## Drosophila melanogaster DIGF-1 (Uncharacterized protein, isoform A)

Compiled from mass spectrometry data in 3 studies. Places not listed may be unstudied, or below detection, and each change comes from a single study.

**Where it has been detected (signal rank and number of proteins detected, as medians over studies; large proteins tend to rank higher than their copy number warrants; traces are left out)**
- prepupa  no. 650 of 6900 (1 study)
- larva  no. 1300 of 5100 (2 studies, 92 to 2400)
- head  no. 2400 of 3800 (1 study)